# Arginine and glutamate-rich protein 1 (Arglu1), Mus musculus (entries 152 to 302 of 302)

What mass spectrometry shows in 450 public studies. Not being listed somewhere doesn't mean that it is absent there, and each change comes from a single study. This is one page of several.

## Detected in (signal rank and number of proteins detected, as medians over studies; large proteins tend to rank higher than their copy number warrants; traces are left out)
small cell lung cancer cells	no. 2100 of 5700 (1 study)
bone marrow neutrophils	no. 1800 of 4000 (3 studies, 690 to 2100)
glomeruli	no. 2800 of 9700 (1 study)
MutuDC cells	no. 2300 of 6400 (1 study)
pancreatic cancer organoids	no. 2100 of 5100 (1 study)
T-cell blasts	no. 1900 of 4100 (1 study)
calvaria	no. 2000 of 4600 (1 study)
primary myoblasts	no. 2300 of 6000 (1 study)
late 2-cell embryo	no. 2200 of 5200 (2 studies, 2100 to 2200)
submandibular gland	no. 1900 of 3900 (1 study)
hippocampal neurons	no. 2600 of 7300 (2 studies, 2600 to 2700)
preMegE bone marrow progenitors	no. 2000 of 4200 (1 study)
intestinal crypts	no. 1900 of 3800 (2 studies, 1600 to 2200)
Hoxb8-derived neutrophils	no. 1900 of 3900 (1 study)
lung tumor	no. 2200 of 5000 (2 studies, 2000 to 2400)
spermatocytes	no. 2700 of 7000 (1 study)
liver	no. 2400 of 5400 (53 studies, middle half 2000 to 3100)
bone marrow monocytes	no. 2100 of 4100 (1 study)
kidney	no. 2500 of 5900 (15 studies, middle half 1900 to 3000)
lung	no. 2800 of 7000 (9 studies, middle half 2200 to 3100)
brain	no. 2600 of 6000 (20 studies, middle half 2200 to 2900)
gastric epithelial cells	no. 2200 of 4400 (1 study)
cecum	no. 2200 of 4200 (1 study)
proximal colon	no. 2600 of 5900 (1 study)
lens	no. 1900 of 3200 (1 study)
colon	no. 2700 of 6100 (6 studies, 1200 to 3100)
thoracic aorta	no. 3100 of 7900 (1 study)
ventral tegmental area	no. 2000 of 3200 (1 study)
ileum	no. 2700 of 6100 (1 study)
small intestine epithelium	no. 2400 of 4900 (1 study)
peritoneal mast cells	no. 2400 of 4700 (1 study)
stomach	no. 3100 of 7700 (3 studies, 2300 to 3500)
Pfa1 embryonic fibroblasts	no. 1900 of 2800 (1 study)
peritoneal exudate cells	no. 2400 of 4700 (1 study)
distal colon	no. 2700 of 6000 (1 study)
cortical neurons (Mus musculus with West Nile virus)	no. 2500 of 4800 (1 study)
large intestine	no. 3100 of 7300 (1 study)
muscle	no. 2100 of 3500 (2 studies, 2000 to 2300)
reprogrammed hepatocytes	no. 2200 of 3800 (1 study)
peritoneal macrophages	no. 3000 of 6800 (1 study)
left atrium	no. 2700 of 5300 (2 studies, 2500 to 2900)
heart	no. 2800 of 5900 (7 studies, 1600 to 3600)
spleen T cells	no. 2100 of 3300 (1 study)
cardiomyocytes	no. 2800 of 5800 (2 studies, 1800 to 3800)
podocytes	no. 2800 of 5500 (2 studies, 1400 to 4200)
prefrontal cortex	no. 2900 of 5700 (2 studies, 2500 to 3300)
brown adipose tissue	no. 2800 of 5300 (6 studies, 2000 to 3600)
mini-oocytes	no. 3000 of 6000 (1 study)
gonadal white adipocytes	no. 3400 of 7600 (1 study)
cultured hippocampal neurons	no. 2600 of 4400 (1 study)
Y1 cells	no. 2300 of 3400 (1 study)
E0771 cells	no. 3100 of 6000 (1 study)
cytotoxic T cells	no. 3300 of 6600 (5 studies, 1900 to 3500)
hypothalamus	no. 3300 of 6700 (4 studies, 1900 to 3900)
late 1-cell embryo	no. 3000 of 5200 (2 studies, 2400 to 3500)
thalamus	no. 3800 of 8800 (1 study)
primary hepatocytes	no. 2900 of 4900 (2 studies, 2300 to 3400)
left ventricle	no. 2900 of 4800 (3 studies, 2800 to 3200)
LM3 cells	no. 3200 of 5800 (1 study)
right atrium	no. 3100 of 5500 (2 studies, 2600 to 3600)
epididymal white adipose tissue	no. 3300 of 6100 (2 studies, 1700 to 4900)
blood myeloid cells	no. 3400 of 6000 (1 study)
right ventricle	no. 3200 of 5000 (2 studies, 2900 to 3500)
Th17 cells	no. 3500 of 6000 (1 study)
Hoxb8-derived macrophages	no. 3000 of 4300 (1 study)
activated B cells	no. 4000 of 7800 (2 studies, 2300 to 5800)
liver-recruited macrophages	no. 3200 of 4600 (1 study)
subcutaneous white adipose tissue	no. 4000 of 7100 (2 studies, 3800 to 4100)
lung fibroblasts	no. 4000 of 7100 (1 study)
ML-1 cells	no. 4100 of 7000 (1 study)
small intestine	no. 3600 of 5200 (1 study)
lung adenocarcinoma cells	no. 3800 of 5500 (1 study)
gonadal adipose tissue	no. 4500 of 6400 (1 study)

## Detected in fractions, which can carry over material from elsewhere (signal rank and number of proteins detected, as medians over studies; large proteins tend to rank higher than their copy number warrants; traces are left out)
liver, pericentric heterochromatin	no. 83 of 2100 (1 study)
liver, nucleus	no. 160 of 2800 (1 study)
forebrain excitatory neurons, nucleus	no. 160 of 2100 (1 study)
brain, pericentric heterochromatin	no. 210 of 2800 (1 study)
pachytene/diplotene/diakinesis spermatocytes, chromatin	no. 180 of 2000 (1 study)
pluripotent stem cells, chromatin	no. 310 of 5600 (1 study)
brain, nucleus	no. 350 of 3100 (1 study)
embryonic stem cells, chromatin	no. 380 of 3500 (5 studies, 77 to 600)
kidney, nuclear extract	no. 610 of 7200 (1 study)
liver, nuclear extract	no. 590 of 6500 (1 study)
embryonic stem cells, nucleus	no. 630 of 6700 (1 study)
stem cells, chromatin	no. 540 of 4300 (1 study)
C2C12 cells, nucleus	no. 730 of 5800 (1 study)
embryonic fibroblasts, chromatin gradient fraction 2	no. 430 of 1900 (1 study)
early differentiated embryonic stem cells, chromatin	no. 710 of 4200 (1 study)
iKras PDAC cells, RNA-bound proteins (OOPS interface)	no. 510 of 2200 (1 study)
brain microvessels, microvascular fragments	no. 1100 of 9100 (1 study)
embryonic stem cells, nuclear extract	no. 750 of 3200 (2 studies, 590 to 910)
bone marrow, cytoplasm	no. 1200 of 7300 (1 study)
embryonic stem cells, mitotic chromosomes	no. 770 of 3100 (1 study)
liver, post-nuclear supernatant	no. 900 of 3800 (1 study)
lung, nuclear extract	no. 1300 of 7400 (1 study)
C2C12 cells, cytoplasm	no. 1300 of 6900 (1 study)
epiblast stem cells, chromatin	no. 1000 of 4000 (1 study)
bone marrow, membranes	no. 1700 of 8500 (1 study)
bone marrow neutrophils, neutrophil extracellular traps	no. 1400 of 4600 (1 study)

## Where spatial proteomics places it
nucleus	liver

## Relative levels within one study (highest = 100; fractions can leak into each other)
blastocyst 100, morula 69, 8-cell embryo 58, 4-cell embryo 49, down to late 1-cell embryo 30
liver pericentric heterochromatin 100, liver nucleus 33, brain pericentric heterochromatin 28, brain nucleus 15
microglia 100, BV-2 cells 18, cultured microglia 18
brain 100, stomach 99, large intestine 77, liver 72, down to spleen 47
paw skin 100, dorsal root ganglion 85, dorsal spinal cord 50, sciatic nerve 19
fractions of neural stem cells: nucleus 100, whole 28, cytosol 18
retina 100, cone photoreceptors 22

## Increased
secreted proteins in concentrated culture supernatant of mouse 9091 pancreatic cancer cells | trametinib plus nintedanib (3 days) vs untreated | 1.8x (n=3)
secreted proteins in concentrated culture supernatant of mouse 9091 pancreatic cancer cells | trametinib plus nintedanib (7 days) vs untreated | 2.2x (n=3)
blastocysts from C57BL/6J female x PWK/PhJ male mice, cultured in vitro from 8-cell embryos vs full-grown oocytes of C57BL/6J female mice | blastocyst vs full-grown oocyte | quantified only in Blastocyst (n=2)
immortalized bone-marrow-derived macrophages from mice | Pam3CSK4 (100 ng/mL, 6 h) vs untreated | 7.5x (n=3)
immortalized bone-marrow-derived macrophages from mice | transfected Kdo2-lipid A (1 ng/mL, 24 h) vs untreated | 9.6x (n=3)
immortalized bone-marrow-derived macrophages from mice | Pam3CSK4 priming then transfected Kdo2-lipid A vs untreated | 7.5x (n=3)
immortalized bone-marrow-derived macrophages from mice | Pam3CSK4 priming then transfected lipid IVa vs untreated | 8.6x (n=3)
intestinal epithelial cells isolated from the colon of mice | wild-type Citrobacter rodentium infection vs uninfected | 1.6x (n=2)
kidney of adult mice | unilateral ureteral obstruction vs sham operation | 1.8x (n=5)
kidney of adult male C57BL/6 mice | sepsis-associated acute kidney injury vs sepsis without kidney injury, both 24 h after LPS | 2x (n=6)
mouse embryonic fibroblast (MEF) cells | osmotic stress (sucrose 450 mosm/L, 24 h) vs control medium, both mock transfected | 1.8x (n=5)
mouse embryonic fibroblast (MEF) cells | osmotic stress (sucrose 450 mosm/L, 24 h) vs control medium, both Bpgm knockdown | 1.6x (n=5)
NIH 3T3 mouse fibroblasts embedded in 3D collagen type I matrices | anoxia vs normoxia, both in stiff collagen matrix | 1.6x (n=3)
right ventricle of mice | Pkp2 conditional knockout vs control | 1.9x (n=5)
sciatic nerve of 4-week-old male mice | spared nerve injury vs sham surgery, 14 days after | 1.6x (n=6)

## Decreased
cranial motor neurons induced from mouse embryonic stem cells | cyclopiazonic acid (36 h) vs untreated | 1.8x (n=2)
mouse embryonic stem cell-derived gastruloids | 48 h vs 0 h | 2x (n=3)
mouse embryonic stem cell-derived gastruloids | 96 h vs 0 h | 1.6x (n=3)
neutrophils differentiated from mouse Hoxb8 cells for 4 days vs mouse Hoxb8 cell-derived progenitors, before differentiation | day 4 neutrophils vs day 0 progenitors, control cells | 1.7x (n=3)
small intestinal organoids from VillinCreER T2 Cdk8 flox/flox Cdk19 knockout mice | 4-OHT-induced Cdk8 deletion (Cdk8/19 knockout) vs ethanol vehicle | 2.3x (n=3)
kidney of C57BL/6J mice | 4 weeks vs 1 week of age | 1.6x (n=10)
whole lenses of postnatal day 1 C57BL/6J mice vs whole lenses of embryonic day 15.5 C57BL/6J mice | postnatal day 1 vs embryonic day 15.5, wild type | 1.5x (n=3)
distant normal liver tissue of mice with hepatocellular carcinoma | HCC recurrence vs no recurrence | 1.6x (n=7)
oocytes isolated from mouse ovaries | postnatal day 5 vs day 2 | 1.6x (n=6)
oocytes isolated from mouse ovaries | postnatal day 15 vs day 10 | 1.7x (n=6)
primary hepatocytes isolated from liver of adult male C57BL/6NTac mice and 2D-cultured vs liver of adult male C57BL/6NTac mice | 24 h 2D culture of primary hepatocytes vs whole liver | 4.2x (n=8)
right atrium of male C57BL/6J mice | old (20 months) vs young (3 months) | 1.9x (n=5)

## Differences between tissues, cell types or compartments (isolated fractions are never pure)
Mus musculus | brain capillary fraction vs whole brain lysate | 2.3x higher (n=4)
Mus musculus | cerebellum vs frontal cortex | 1.6x higher (n=8)
Mus musculus | dorsal spinal cord vs dorsal root ganglia | 1.7x lower (n=6)
heart tissue of mice | left atrium vs left ventricle | 1.7x higher (n=3)
Mus musculus nuclear extract | lung vs liver, ZT7 | 3.1x lower (n=3)
mouse neural stem cells | nucleus vs whole cell input | 3.5x higher (n=4)
mouse neural stem cells | nucleus vs cytosol | 5.4x higher (n=4)
Mus musculus | outer nuclear layer vs photoreceptor segments, in control mice | 13x higher (n=6)
Mus musculus T-cell blasts | TIS vs parental cell lysate | quantified only in CD4 T cells (n=3)

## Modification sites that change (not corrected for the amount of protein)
S58 phosphorylation (Q3UL36): mouse Ba/F3 pro-B cells expressing JAK2 | JAK2 V617F vs wild-type JAK2, both untreated | quantified only in V617F untreated (n=4)
S60 phosphorylation (Q3UL36): mouse Ba/F3 pro-B cells expressing JAK2 | JAK2 V617F vs wild-type JAK2, both untreated | quantified only in V617F untreated (n=4)
S60 phosphorylation (Q3UL36): mouse Ba/F3 pro-B cells expressing JAK2 | EPO vs untreated, wild-type JAK2 | quantified only in WT EPO (n=4)
S75 phosphorylation (Q3UL36): mouse Ba/F3 pro-B cells expressing JAK2 | JAK2 V617F vs wild-type JAK2, both untreated | 4.6x lower (n=4)
S75 phosphorylation (Q3UL36): mouse Ba/F3 pro-B cells expressing JAK2 | EPO vs untreated, wild-type JAK2 | 2.4x lower (n=4)
S91 phosphorylation (Q3UL36): hippocampus of adult male C57BL/6N mice | pilocarpine-induced status epilepticus vs mock treatment, both 4 h after, diazepam given to both | 9.2x higher (n=4)
S92 phosphorylation (Q3UL36): hippocampus of adult male C57BL/6N mice | pilocarpine-induced status epilepticus vs mock treatment, both 4 h after, diazepam given to both | 9.1x higher (n=4)
S92 phosphorylation (Q3UL36): hippocampus of adult male C57BL/6N mice | pilocarpine-induced status epilepticus vs mock treatment, both 24 h after, diazepam given to both | 1.8x higher (n=4)